# Equus caballus TKFC – Triokinase/FMN cyclase [A0A9L0T180]

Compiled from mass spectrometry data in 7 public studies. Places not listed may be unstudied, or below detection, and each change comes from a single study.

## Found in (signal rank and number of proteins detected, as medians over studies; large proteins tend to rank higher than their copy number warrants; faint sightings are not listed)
  right ventricle [#980 of 4600 (1 study)]
  left ventricle [#1000 of 3600 (2 studies, 920 to 1100)]
  right atrium [#1100 of 3900 (2 studies, 1100 to 1200)]
  myofibroblasts [#1100 of 3200 (1 study)]
  left atrium [#1100 of 3100 (3 studies, 830 to 1100)]
  endometrium [#1100 of 2000 (1 study)]
  articular cartilage [#1400 of 3000 (1 study)]
  deep digital flexor tendon [#2400 of 3900 (1 study)]
  common digital extensor tendon [#2600 of 3800 (1 study)]
  superficial digital flexor tendon [#2900 of 4600 (1 study)]